Bacteroides thetaiotaomicron BT_1554, Alanine dehydrogenase (EC 1.4.1.1) [Q8A7H0]

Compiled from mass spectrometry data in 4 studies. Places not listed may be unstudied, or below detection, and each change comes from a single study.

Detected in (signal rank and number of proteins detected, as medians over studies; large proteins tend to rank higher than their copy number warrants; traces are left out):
cultured cells  rank 710 of 1800 (2 studies, 550 to 870)
cultured cells (Bacteroides thetaiotaomicron with Agathobacter rectalis)  rank 1000 of 2000 (1 study)

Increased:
egg-white protein vs glucose as sole carbon source — Bacteroides thetaiotaomicron VPI-5482 cultures in minimal medium — quantified only in Egg white (n=3)
mucin vs glucose as sole carbon source — Bacteroides thetaiotaomicron VPI-5482 cultures in minimal medium — quantified only in Mucin (n=3)
soy protein vs glucose as sole carbon source — Bacteroides thetaiotaomicron VPI-5482 cultures in minimal medium — quantified only in Soy protein (n=3)
egg-white protein vs yeast protein as sole carbon source — Bacteroides thetaiotaomicron VPI-5482 cultures in minimal medium — 4× (n=4)
co-culture with Agathobacter rectalis vs mono-culture — Bacteroides thetaiotaomicron grown anaerobically in mGAM medium — 1.8× (n=4)
rokA deletion in ppGpp0 background vs ppGpp0 alone — whole cells of Bacteroides thetaiotaomicron VPI-5482 — 1.5× (n=6)

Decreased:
ppGpp0 in rokA deletion vs rokA deletion alone — whole cells of Bacteroides thetaiotaomicron VPI-5482 — 1.8× (n=5)